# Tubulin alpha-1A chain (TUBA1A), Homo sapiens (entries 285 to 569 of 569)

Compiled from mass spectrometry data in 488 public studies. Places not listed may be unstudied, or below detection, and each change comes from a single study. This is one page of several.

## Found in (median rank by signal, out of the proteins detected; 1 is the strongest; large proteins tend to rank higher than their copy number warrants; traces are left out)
SUIT-2.028 cells [no. 970 of 1700 (1 study)]
tumor interstitial fluid [no. 1100 of 2200 (1 study)]
SW1710 cells [no. 1200 of 2500 (1 study)]
cancer-associated fibroblasts [no. 1900 of 6400 (1 study)]
KG-1a cells [no. 1900 of 6000 (1 study)]
placenta barrier model [no. 2000 of 7000 (1 study)]
ChiPS4 cells [no. 1500 of 3900 (1 study)]
SD-1 cells [no. 1900 of 5700 (1 study)]
293T cells (Homo sapiens with Severe acute respiratory syndrome coronavirus 2) [no. 2200 of 7600 (1 study)]
astrocytes [no. 1700 of 4800 (2 studies, 13 to 3500)]
293T cells [no. 2200 of 7600 (1 study)]
AMO-1 cells [no. 1900 of 5300 (1 study)]
jejunal enterocytes [no. 2000 of 6200 (1 study)]
T cells [no. 1500 of 3200 (2 studies, 68 to 2900)]
HFF cells infected with parasites (Toxoplasma gondii with Homo sapiens) [no. 1600 of 4000 (1 study)]
AML blasts [no. 1800 of 5000 (1 study)]
SIG-M5 cells [no. 2000 of 5800 (1 study)]
CD34+ hematopoietic stem/progenitor cells [no. 2300 of 7000 (1 study)]
U-87 MG cells [no. 2400 of 7400 (1 study)]
HT-1080 cells [no. 2300 of 6600 (2 studies, 450 to 4200)]
CD34+ bone marrow cells [no. 1800 of 4100 (1 study)]
MDA-MB-468 cells [no. 2700 of 8800 (2 studies, 300 to 5200)]
ME-1 cells [no. 2300 of 5800 (1 study)]
blood platelets [no. 1300 of 1900 (1 study)]
acute myeloid leukemia cells [no. 2000 of 4300 (1 study)]
Huh7 cells (Homo sapiens with Severe acute respiratory syndrome coronavirus 2) [no. 2600 of 7600 (1 study)]
iPSC-derived neuronal cells [no. 2700 of 7600 (1 study)]
right atrium [no. 2200 of 5200 (2 studies, 1200 to 3200)]
bladder cancer cell lines [no. 2100 of 4900 (1 study)]
KMS-34 cells [no. 2100 of 4700 (1 study)]
HCC827 cells [no. 2100 of 4500 (2 studies, 33 to 4100)]
SKOV3-IP1 cells [no. 2500 of 6300 (1 study)]
RPMI 8226 cells [no. 2200 of 4900 (1 study)]
skin-derived mast cells [no. 2200 of 4100 (1 study)]
peripheral blood mononuclear cells [no. 2400 of 4500 (2 studies, 73 to 4600)]
Calu-3 cells (Homo sapiens with Severe acute respiratory syndrome coronavirus 2) [no. 3100 of 7400 (2 studies, 3000 to 3100)]
hTERT RPE-1 cells [no. 3100 of 7100 (1 study)]
glioma stem cells [no. 3100 of 7000 (1 study)]
T-REx-293 cells [no. 3700 of 8900 (1 study)]
SW480 and SW620 cells [no. 2400 of 3700 (1 study)]
SCaBER cells [no. 2900 of 5400 (1 study)]
SK-MEL-28 cells [no. 4200 of 11000 (1 study)]
U937 cells [no. 3300 of 5800 (5 studies, 360 to 4600)]
K029A cells [no. 3500 of 6600 (1 study)]
OV231 cells [no. 3700 of 7200 (1 study)]
PNT1A cells [no. 3200 of 5300 (1 study)]
SET-2 cells [no. 3500 of 5900 (1 study)]
liver spheroids [no. 3500 of 5900 (1 study)]
astrocytes (Homo sapiens with Severe acute respiratory syndrome coronavirus 2) [no. 3500 of 5600 (1 study)]
OVCAR-3 cells [no. 4000 of 7300 (1 study)]
pericytes [no. 3800 of 6500 (1 study)]
pericytes (Homo sapiens with Human immunodeficiency virus 1 with Severe acute respiratory syndrome coronavirus 2) [no. 3800 of 6500 (1 study)]
1BR3-hTERT cells [no. 4100 of 7400 (1 study)]
articular chondrocytes [no. 4000 of 7200 (1 study)]
Calu-3 cells [no. 4100 of 7400 (1 study)]
MCF7 and T47D cells [no. 4100 of 7400 (1 study)]
HEL92.1.7 cells [no. 3700 of 5800 (1 study)]
CA1 region of hippocampus [no. 3500 of 5300 (1 study)]
pericytes (Homo sapiens with Severe acute respiratory syndrome coronavirus 2) [no. 3900 of 6500 (1 study)]
astrocytes (Homo sapiens with Human immunodeficiency virus 1 with Severe acute respiratory syndrome coronavirus 2) [no. 3800 of 5600 (1 study)]
OV81.2 cells [no. 4300 of 7200 (1 study)]
U1 cells (Homo sapiens with Human immunodeficiency virus 1) [no. 4100 of 6400 (1 study)]
ovarian clear cell carcinoma cells [no. 4100 of 6100 (1 study)]
IMR-90 cells [no. 5300 of 8500 (1 study)]
LS180 cells [no. 6400 of 11000 (1 study)]
embryoid bodies [no. 6500 of 9500 (1 study)]

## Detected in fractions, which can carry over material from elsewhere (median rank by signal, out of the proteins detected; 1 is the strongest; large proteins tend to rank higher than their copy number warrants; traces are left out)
kidney organoids, cellular fraction [no. 2 of 4100 (1 study)]
frontal cortex, extracellular matrix [no. 1 of 900 (1 study)]
cerebral cortex, synaptoneurosomes [no. 3 of 5400 (1 study)]
fibroblasts, cytosol (Homo sapiens with Murine respirovirus) [no. 4 of 5900 (1 study)]
retina, extracellular vesicles [no. 2 of 1300 (1 study)]
cerebral cortex, insoluble fraction [no. 2 of 1200 (1 study)]
substantia nigra pars compacta, neuromelanin granules [no. 2 of 1200 (1 study)]
frontal cortex, high-speed pellet [no. 2 of 1100 (1 study)]
spinal cord, synaptoneurosomes [no. 5 of 5500 (1 study)]
iPSC-derived cortical neurons, insoluble fraction [no. 4 of 3200 (1 study)]
middle frontal gyrus, membranes [no. 3 of 1700 (1 study)]
spinal cord, insoluble fraction [no. 2 of 690 (1 study)]
fibroblasts, cytosol [no. 6 of 6100 (1 study)]
engineered vascular tissue, soluble extract [no. 12 of 8100 (1 study)]
MT-2 cells, culture medium (Homo sapiens with human T-lymphotropic virus 1) [no. 4 of 830 (1 study)]
fetal cortex cerebroids, insoluble extracellular matrix fraction [no. 7 of 2500 (1 study)]
kidney organoids, extracellular matrix [no. 9 of 3500 (1 study)]
subventricular zone, extracellular matrix [no. 4 of 700 (1 study)]
white matter, extracellular vesicles [no. 10 of 3500 (1 study)]
caudate nucleus, extracellular vesicles [no. 5 of 840 (1 study)]
prefrontal cortex, extracellular vesicles [no. 5 of 820 (1 study)]
HD-MB03 cells, nucleus [no. 10 of 2200 (1 study)]
engineered vascular tissue, ECM-enriched extract (guanidine) [no. 21 of 7800 (1 study)]
hippocampus, extracellular vesicles [no. 8 of 870 (1 study)]
BJ fibroblasts, protein aggregates [no. 11 of 1500 (1 study)]
BLaER1 cells, chromatin [no. 26 of 4800 (1 study)]
brain microvascular endothelial cells, extracellular vesicles [no. 22 of 2900 (1 study)]
H69AR cells, membranes [no. 12 of 830 (1 study)]
rhabdomyosarcoma cells, membranes [no. 28 of 4500 (1 study)]
retina, RIPA buffer extract [no. 34 of 4600 (1 study)]
HUVEC, extracellular vesicles (Homo sapiens with Zika virus) [no. 13 of 660 (1 study)]
retina, lysis buffer extract [no. 34 of 4400 (1 study)]
myoblasts, membranes [no. 34 of 3000 (1 study)]
U2OS cells, nucleus [no. 35 of 3100 (1 study)]
NCCIT cells, membranes [no. 38 of 3400 (1 study)]
fetal cortex cerebroids, soluble ECM fraction [no. 36 of 2800 (1 study)]
MRC-5 cells, membranes [no. 31 of 1800 (2 studies, 16 to 46)]
cerebrospinal fluid, extracellular vesicles [no. 18 of 470 (1 study)]
monocyte-derived macrophages, cell surface [no. 27 of 890 (1 study)]
intestinal organoids, culture medium [no. 9 of 92 (1 study)]
HF-TERT fibroblasts, cell surface (Homo sapiens with human cytomegalovirus) [no. 41 of 1700 (1 study)]
blood serum, peptide fraction [no. 12 of 140 (1 study)]
HCT116 cells, extracellular vesicles [no. 26 of 630 (1 study)]
T cells, extracellular vesicles [no. 25 of 560 (1 study)]
HCT116 cells, cytoplasm [no. 61 of 2700 (1 study)]
T47D cells, mitochondria [no. 55 of 2100 (1 study)]
Jurkat cells, extracellular vesicles [no. 49 of 1600 (1 study)]
HPDE6-C7 cells, cell-derived extracellular matrix [no. 30 of 570 (1 study)]
iPSC-derived cardiomyocytes, culture medium [no. 50 of 1500 (1 study)]
HEK293T cells, polyG inclusions [no. 29 of 520 (1 study)]
glioblastoma CUSA fluid, <10 kDa fraction [no. 10 of 57 (1 study)]
HCT116 cells, membranes [no. 73 of 2400 (1 study)]
fetal cortex cerebroids, cellular CHAPS-soluble fraction [no. 85 of 2700 (1 study)]
vascular smooth muscle cells, extracellular matrix [no. 36 of 480 (1 study)]
hippocampus, RIPA buffer extract [no. 110 of 4200 (1 study)]
MDA-MB-231 cells, mitochondria [no. 77 of 2100 (1 study)]
aortic valve, extracellular vesicles [no. 52 of 900 (1 study)]
HL-60 cells, nucleus [no. 67 of 1300 (1 study)]
hippocampus, lysis buffer extract [no. 130 of 4300 (1 study)]
cerebral cortex, microvessels [no. 160 of 6100 (1 study)]
frontal cortex, sarkosyl-insoluble fraction [no. 100 of 2100 (1 study)]
lung scaffold, decellularized extracellular matrix [no. 51 of 480 (1 study)]
lung microvascular endothelial cells, culture medium [no. 42 of 300 (1 study)]
A549 cells, late endosomes (Homo sapiens with Influenza A virus) [no. 220 of 7200 (1 study)]
plasma cells, cell surface [no. 150 of 3500 (1 study)]
HEp3 xenograft tumor, extracellular matrix (Homo sapiens with Mus musculus) [no. 35 of 180 (1 study)]
dental pulp stem cells, culture medium [no. 130 of 2300 (1 study)]
A549 cells, early endosomes (Homo sapiens with Influenza A virus) [no. 230 of 7400 (1 study)]
carotid atherosclerotic plaque, extracellular vesicles [no. 82 of 900 (1 study)]
salivary pellicle, pellicle [no. 59 of 450 (1 study)]
wound fluid, peptides below 30 kDa [no. 32 of 110 (1 study)]
NBL-S cells, plasma membrane [no. 210 of 4800 (1 study)]
stem cells from human exfoliated deciduous teeth, culture medium [no. 160 of 2100 (1 study)]
stomach, ultrafiltrate fraction (<10 kDa) [no. 74 of 410 (1 study)]
coronary artery endothelial cells, nucleus [no. 130 of 1200 (1 study)]
U-87 MG cells, extracellular vesicles [no. 58 of 210 (1 study)]
LN-308 cells, culture medium [no. 130 of 1100 (1 study)]
HBEC34-KT cells, culture medium [no. 290 of 5000 (1 study)]
U2OS cells, microtubule-enriched residue [no. 240 of 2800 (1 study)]
NB-EBC1 cells, plasma membrane [no. 320 of 5000 (1 study)]
SK-N-BE(2)-C cells, plasma membrane [no. 320 of 4900 (1 study)]
U2OS cells, SDS-insoluble fraction [no. 150 of 1000 (1 study)]
glomerulus, extracellular matrix-enriched fraction [no. 160 of 1100 (1 study)]
MCF-12F cells, mitochondria [no. 230 of 2100 (1 study)]
SH-SY5Y cells, plasma membrane [no. 390 of 4600 (1 study)]
IMR-5 cells, plasma membrane [no. 410 of 4500 (1 study)]
bone marrow mesenchymal stromal cells, culture medium [no. 300 of 1900 (1 study)]
lung fibroblasts, extracellular matrix [no. 200 of 850 (1 study)]
PC-3 cells, membranes [no. 500 of 4600 (1 study)]
EBV B lymphoblastoid cells, cell surface [no. 400 of 2700 (1 study)]
blood plasma, depleted of abundant proteins [no. 410 of 2600 (2 studies, 300 to 520)]
brain microvessels, microvessels [no. 330 of 1600 (1 study)]
RS4;11 cells, cell surface [no. 430 of 2600 (1 study)]
platelets, extracellular vesicles [no. 240 of 810 (1 study)]
NGP cells, plasma membrane [no. 690 of 5500 (1 study)]
HEK293T cells, FUS droplets [no. 530 of 2400 (1 study)]
U2OS cells, mitochondria-enriched membranes [no. 680 of 3900 (1 study)]
REH cells, cell surface [no. 530 of 2300 (1 study)]
HEK293 cells, chromatin [no. 790 of 4500 (1 study)]
breast fibroblasts, extracellular vesicles [no. 520 of 1900 (1 study)]
kidney tubulointerstitium, cellular fraction [no. 550 of 2000 (1 study)]
HIPEC cells, extracellular vesicles (Homo sapiens with Human betaherpesvirus 5) [no. 590 of 2300 (1 study)]
SK-N-AS cells, plasma membrane [no. 820 of 4400 (1 study)]
HIPEC cells, extracellular vesicles [no. 650 of 2200 (1 study)]
HEK293 cells, soluble fraction [no. 930 of 4200 (1 study)]
NLF cells, plasma membrane [no. 950 of 4300 (1 study)]
pancreatic ductal adenocarcinoma cells, secretome [no. 840 of 3100 (1 study)]

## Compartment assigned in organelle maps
cytosol [Flp-In 293 cells, HEK293 cells, A549 cells]

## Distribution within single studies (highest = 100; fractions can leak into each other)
HBMEC/ciB cells plasma membrane 100, HBMEC/ciB cells crude membranes 80, hCMEC/D3 cells plasma membrane 57, hCMEC/D3 cells crude membranes 36
EBV B lymphoblastoid cells cell surface 100, REH cells cell surface 86, RS4;11 cells cell surface 73, TOM-1 cells cell surface 34, down to KOPN-8 cells cell surface 17
Kasumi-1 cells 100, KG-1 cells 99, MM1 cells 90, OCI-AML5 cells 78, down to SET-2 cells 13
vertebra 100, skull 87, pelvis 35
RKO cells 100, U2OS cells 75, MCF7 cells 66, Jurkat cells 55, down to GAMG cells 48
MDA-MB-231 cells mitochondria 100, T47D cells mitochondria 91, MCF-12F cells mitochondria 24

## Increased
human 22Rv1 prostate cancer cells vs human RWPE-1 benign prostate epithelial cells; 22Rv1 prostate cancer cells vs benign RWPE-1 cells, both in MEM: 3x (n=3)
human oocytes and preimplantation embryos from clinically discarded material; 2-cell embryo vs germinal vesicle oocyte: 3.7x (n=2)
human BT-549 breast cancer cells vs human MCF-10A breast epithelial cells; BT-549 triple-negative breast cancer cells vs non-tumorigenic MCF-10A cells: 1.9x (n=9)
human Calu-3 cells; SARS-CoV-2 infection (24 h) vs mock: 2.2x (n=3)
patient-derived GNS166 glioma stem cells cultured as adherent neural stem cell cultures; 5 µM FRB44 vs untreated: 4.9x (n=4)
human HCC827 lung adenocarcinoma cells; gefitinib-resistant HCC827/GR vs parental HCC827: 12x (n=3)
human HEK293T cells; 10-fold excess cysteine vs complete medium (24 h): 1.6x (n=4)
human HEK293T cells; MG132 vs DMSO in cysteine-free medium: 1.5x (n=4)
hepatic progenitor cells (day 9 of differentiation) derived from human embryonic stem cells; HNF4A DNA-binding domain deletion vs wild type, at day 9: 1.6x (n=4)
immature hepatocytes (day 16 of differentiation) derived from human embryonic stem cells; HNF4A DNA-binding domain deletion vs wild type, at day 16: 2.3x (n=4)
human HT-1080 cells; NCGC-6782 (1 µM, 24 h) vs DMSO: 1.7x (n=4)
human IMR90 lung fibroblasts; replicative senescence vs proliferative cells: 1.8x (n=4)
human iPSC-derived NGN2-induced glutamatergic neurons; differentiation time point 10 vs time point 1: 2.7x (n=2)
H9 human embryonic stem cells differentiating into induced neurons by NGN2 induction; day 6 vs day 0 of neuronal differentiation: 1.3x (n=2)
H9 human embryonic stem cells differentiating into induced neurons by NGN2 induction; day 8 vs day 0 of neuronal differentiation: 2.3x (n=2)
H9 human embryonic stem cells differentiating into induced neurons by NGN2 induction; day 10 vs day 0 of neuronal differentiation: 2.9x (n=2)
H9 human embryonic stem cells differentiating into induced neurons by NGN2 induction; day 12 vs day 0 of neuronal differentiation: 2.5x (n=2)
day-12 induced neurons derived from human H9 embryonic stem cells; ATG12 knockout vs wild type: 2.7x (n=3)
human iPSC-derived cells carrying doxycycline-inducible NGN2, cultured feeder-free; day 7 of neuronal induction vs undifferentiated iPSCs: 4.5x (n=3)
human iPSC-derived cells carrying doxycycline-inducible NGN2, cultured feeder-free; day 14 of neuronal induction vs undifferentiated iPSCs: 4.7x (n=3)
human KOLF2.1J iPSCs differentiated into neurons in culture; day 7 of neuronal differentiation vs undifferentiated iPSCs: 4.6x (n=5)
human KOLF2.1J iPSCs differentiated into neurons in culture; day 10 of neuronal differentiation vs undifferentiated iPSCs: 8.6x (n=5)
human KOLF2.1J iPSCs differentiated into neurons in culture; day 14 of neuronal differentiation vs undifferentiated iPSCs: 11x (n=5)
human KOLF2.1J iPSCs differentiated into neurons in culture; day 21 of neuronal differentiation vs undifferentiated iPSCs: 11x (n=5)
human KOLF2.1J iPSCs differentiated into neurons in culture; day 28 of neuronal differentiation vs undifferentiated iPSCs: 5.9x (n=5)
human K562 chronic myeloid leukemia cells and their imatinib-resistant derivative ImR; imatinib-resistant ImR vs parental K562, both drug-free: 1.6x (n=4)
left ventricular myocardium of human hearts; HFrEF without right ventricular dysfunction vs non-failing donor hearts: 2.1x (n=10)
left ventricular myocardium of human hearts; HFrEF with right ventricular dysfunction vs non-failing donor hearts: 2.5x (n=10)
human MDA-MB-231 breast cancer cells; palbociclib (7 days) vs DMSO, in serum-containing medium: 2.7x (n=2)
human MDA-MB-231 breast cancer cells; palbociclib (7 days) vs DMSO, serum-free medium for the last 24 h: 1.7x (n=3)
human MDA-MB-231 breast cancer cells vs human MCF-10A breast epithelial cells; MDA-MB-231 triple-negative breast cancer cells vs non-tumorigenic MCF-10A cells: 1.6x (n=9)
human MIA PaCa-2 pancreatic cancer cells; JPH203 plus MK-2206 vs JPH203 alone: 1.3x (n=3)
primary human myotubes differentiated in culture from skeletal muscle myoblasts in serum-free medium; IGF1 supplementation vs none, day 5 of differentiation: 1.6x (n=4)
primary human myotubes differentiated in culture from skeletal muscle myoblasts in serum-free medium; day 10 vs day 1 of differentiation, with IGF1: 2x (n=4)
human OCI-Ly8 diffuse large B cell lymphoma cells; DOT1L inhibitor plus EZH2 inhibitor vs DMSO: 2.6x (n=4)
human PC3 prostate cancer cells vs human RWPE-1 benign prostate epithelial cells; PC3 prostate cancer cells vs benign RWPE-1 cells, both in MEM: 23x (n=3)
human ReNcell neural stem cells differentiated into neurons; day 8 vs day 0 of neuronal induction, 2D culture: 1.7x (n=2)
human ReNcell neural stem cells differentiated into neurons; day 18 vs day 0 of neuronal induction, 2D culture: 1.5x (n=2)
human ReNcell neural stem cells differentiated into neurons; day 8 vs day 0 of neuronal induction, 3D culture: 1.5x (n=2)
human ReNcell neural stem cells differentiated into neurons; day 18 vs day 0 of neuronal induction, 3D culture: 1.6x (n=2)
right ventricular myocardium of human hearts; HFrEF without right ventricular dysfunction vs non-failing donor hearts: 2.1x (n=10)
right ventricular myocardium of human hearts; HFrEF with right ventricular dysfunction vs non-failing donor hearts: 2.7x (n=10)

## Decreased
cultured human cells; STM METTL3 inhibitor vs DMSO: 1.4x (n=4)
human HMC3 microglial cells; narciclasine (24 h) vs DMSO: 1.7x (n=3)
human HMC3 microglial cells; Torin2 (24 h) vs DMSO: 1.9x (n=3)
human induced pluripotent stem cells differentiated into keratinocytes in culture; passage 0 vs day 17 of differentiation: 2.5x (n=5)
human jejunal enteroids derived from adult stem cells; apical-out suspension culture vs Matrigel culture, both in differentiation medium for 6 days: 1.9x (n=4)
human K029A melanoma cells; chronic BRAF-inhibitor resistant vs parental, both DMSO-treated: 1.3x (n=3)
immortalized human KM155C25 skeletal muscle satellite cells; differentiation day 3 (72 h) vs proliferating myoblasts (day -1): 1.4x (n=3)
immortalized human KM155C25 skeletal muscle satellite cells; differentiation day 4 (96 h) vs proliferating myoblasts (day -1): 1.3x (n=3)
human LNCaP prostate cancer cells vs human RWPE-1 benign prostate epithelial cells; LNCaP prostate cancer cells vs benign RWPE-1 cells, both in MEM: 1.8x (n=3)
serum-free culture medium of human MDA-MB-231 breast cancer cells; palbociclib (7 days) vs DMSO: 1.4x (n=3)
human OVCAR3 ovarian cancer cells; wheldone (1 µM, 24 h) vs DMSO: 1.6x (n=3)
in vitro differentiated human SGBS adipocytes; rosiglitazone vs DMSO (8 days): 2.3x (n=3)
in vitro differentiated human SGBS adipocytes; 10 µM TBBPA vs DMSO (8 days): 2.7x (n=4)
in vitro differentiated human SGBS adipocytes; 10 µM TBBPS vs DMSO (8 days): 4x (n=4)
in vitro differentiated human SGBS adipocytes; 10 µM TCBPA vs DMSO (8 days): 2.5x (n=4)
in vitro differentiated human SGBS adipocytes; 10 µM TCBPS vs DMSO (8 days): 3.1x (n=4)
human SKOV3-IP1 ovarian cancer cells; 500 nM decitabine vs untreated: 4.7x (n=3)
culture supernatant of human THP-1 cells; TNF plus cycloheximide (24 h) vs before treatment: 2.7x (n=4)
human U1 promonocytic cells latently infected with HIV-1; DON vs untreated: 1.3x (n=3)

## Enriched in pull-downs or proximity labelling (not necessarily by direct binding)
anti-FLAG pull-downs from human 293GP cells; FLAG-RSK3 pull-down vs empty FLAG vector pull-down: 4.4x (n=3)
anti-CK1α immunoprecipitates from human cultured cells; wild-type (0 h) CK1α pull-down vs CK1α knockout: 2.7x (n=4)
anti-CK1α immunoprecipitates from human cultured cells; wild-type (2 h) CK1α pull-down vs CK1α knockout: 2.3x (n=4)
anti-IGF2BP3 or control IgG immunoprecipitates from human HCT116 cells; anti-IGF2BP3 pull-down vs control IgG, DMSO vehicle: quantified only in IGF2BP3 DMSO (n=3)
anti-IGF2BP3 or control IgG immunoprecipitates from human HCT116 cells; anti-IGF2BP3 pull-down with RNase wash vs control IgG, DMSO vehicle: quantified only in IGF2BP3 DMSO RNase (n=3)
streptavidin pull-downs of APEX-ABCC4 proximity labeling in ABCC4-knockout HEK293 cells; APEX-ABCC4 vs knockout cells without APEX construct, DMSO-treated: quantified only in ABCC4 DMSO (n=2)
anti-FLAG pull-downs from human HEK-293 cells; full-length MAGOH pull-down vs anti-FLAG control: 4.9x (n=3)
anti-FLAG pull-downs from human HEK-293 cells; MAGOH-Δ37 pull-down vs anti-FLAG control: 4.3x (n=3)
anti-FLAG pull-downs from mitochondria of human HEK293T cells; TOMM22-FLAG pull-down vs empty vector pull-down: 6.9x (n=4)
anti-FLAG pull-downs from mitochondria of human HEK293T cells; TOMM22-FLAG pull-down vs empty vector pull-down, both after tBu-PhoX crosslinking: 3.1x (n=5)
streptavidin pull-downs of biotinylated proteins from human MRC-5/hTERT lung fibroblasts expressing TurboID fusions; IFNAR2-TurboID vs Lyn11-GFP-TurboID, no IFN-α2: 2.2x (n=3)
streptavidin pull-downs of biotinylated proteins from human MRC-5/hTERT lung fibroblasts expressing TurboID fusions; IFNAR2-TurboID vs Lyn11-GFP-TurboID, both with IFN-α2 for 20 min: 2.2x (n=3)
streptavidin pull-downs from patient-derived glioblastoma culture U3017MG; surface-biotinylated capture vs control capture, hypoxia: quantified only in Surface hypoxia (n=3)
streptavidin pull-downs from patient-derived glioblastoma culture U3017MG; endocytosed biotinylated capture vs control capture, hypoxia: quantified only in Endocytosed hypoxia (n=3)
anti-GFP pull-downs from human U2OS cells; GFP-VPS4a pull-down vs GFP control pull-down: 11x (n=3)

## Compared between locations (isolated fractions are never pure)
extracellular vesicles isolated by density gradient from postmortem brain tissue of individuals with Alzheimer's disease; density fraction 4 (endo-lysosomal-enriched EVs) vs fraction 1 (plasma membrane-enriched EVs): 1.8x higher (n=8)
extracellular vesicles isolated by density gradient from postmortem brain tissue of individuals with Alzheimer's disease; density fraction 8 vs fraction 1: 3.4x higher (n=5)
Homo sapiens; cancer-associated fibroblasts vs cancer cell lines: 8.6x higher (n=3)
Homo sapiens; artery vs adjacent parenchyma, non-demented control: 2x lower (n=4)
conditioned medium of human DiFi colorectal cancer cells; supermeres vs extracellular vesicle pellet, 2D culture: 2.3x lower (n=3)
conditioned medium of human DiFi colorectal cancer cells; supermeres vs extracellular vesicle pellet, 3D culture: 2.3x lower (n=3)
conditioned medium of human DiFi colorectal cancer cells grown in a 3D hollow-fiber bioreactor; heavy EVs vs small EVs: quantified only in Small EVs (n=4)
conditioned medium of human DiFi colorectal cancer cells grown in a 3D hollow-fiber bioreactor; non-vesicular fraction vs small EVs: quantified only in Small EVs (n=4)
laser-microdissected epithelial cells from human fallopian tube lesions and high-grade serous carcinoma; FOXJ1-positive vs FOXJ1-negative epithelium: 1.7x higher (n=25)
Homo sapiens; fibroblasts vs embryonic stem cells: 1.5x lower (n=3)
Homo sapiens plasma membrane; HBMEC/ciB vs hCMEC/D3 plasma membrane: 1.8x higher (n=3)
Homo sapiens iPSC-derived cortical neurons; neurites vs somata, wild-type ZNF804A: 1.7x higher (n=5)
Homo sapiens; monocytes vs CD8+ T cells: 1.9x higher (n=4)
Homo sapiens; SCC-25 cells vs HSC-6 cells: 2x lower (n=3)
Homo sapiens; skull vs pelvis: 2.5x higher (n=15)
human SW480 colorectal cancer cells; small extracellular vesicles vs cell lysate: 2.4x lower (n=3)
human SW480 colorectal cancer cells; large extracellular vesicles vs cell lysate: 2x lower (n=3)
human SW480 colorectal cancer cells; small membrane-bound remnants vs cell lysate: 1.7x higher (n=3)
human SW620 colorectal cancer cells; small membrane-bound remnants vs cell lysate: 3.3x higher (n=3)
Homo sapiens; synovial fluid vs blood plasma: 3.6x higher (n=9)

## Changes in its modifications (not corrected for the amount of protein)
K40 acetylation (Q71U36): human JJN3 multiple myeloma cells; KANSL2 knockout vs wild type: 2.1x lower (n=4)
K60 acetylation (Q71U36): human JJN3 multiple myeloma cells; KANSL2 knockout vs wild type: 1.7x lower (n=4)
T334 phosphorylation (Q71U36): differentiated human SGBS adipocytes at day 12; 2 µM rosiglitazone vs solvent control: 4.6x lower (n=4)
T334 phosphorylation (Q71U36): differentiated human SGBS adipocytes at day 12 vs human SGBS preadipocytes; differentiated adipocytes (solvent) vs preadipocytes: quantified only in solvent (n=4)
Y103 phosphorylation (Q71U36): human BL-2 Burkitt lymphoma cells; 30 min anti-IgM stimulation vs unstimulated, both with DMSO solvent: 2.2x higher (n=2)
Y282 phosphorylation (Q71U36): human BL-2 Burkitt lymphoma cells; 30 min anti-IgM stimulation vs unstimulated, both with DMSO solvent: 1.7x higher (n=2)
Y357 phosphorylation (Q71U36): human BL-2 Burkitt lymphoma cells; 30 min anti-IgM stimulation vs unstimulated, both with DMSO solvent: 1.8x higher (n=2)
Y357 phosphotyrosine (Q71U36): washed blood platelets from healthy adult volunteers; CRP-XL (10 µg/ml, 5 min) vs resting: 1.4x lower (n=5)
Y399 phosphorylation (Q71U36): human BL-2 Burkitt lymphoma cells; 30 min anti-IgM stimulation vs unstimulated, both with DMSO solvent: 1.8x higher (n=2)